Flagellar Associated Protein 280, transcriptional coactivator-like___(1 of 1) K03627 - putative transcription factor (MBF1) (FAP280) in Chlamydomonas reinhardtii

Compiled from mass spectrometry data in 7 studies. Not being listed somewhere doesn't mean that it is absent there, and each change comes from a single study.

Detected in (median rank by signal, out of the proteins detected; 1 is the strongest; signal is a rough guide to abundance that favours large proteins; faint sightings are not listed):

- cultured cells [#770 of 2400 (6 studies, 460 to 1700)]

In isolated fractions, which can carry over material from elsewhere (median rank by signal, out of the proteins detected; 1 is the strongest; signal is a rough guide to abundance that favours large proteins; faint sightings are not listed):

- cilia [#150 of 940 (1 study)]

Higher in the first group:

- Chlamydomonas reinhardtii cells grown photoautotrophically in TP medium (strains CC-124, CC-125 and CC-4375 IFT46::YFP); high light for 24 h vs normal light: 1.6x (n=12)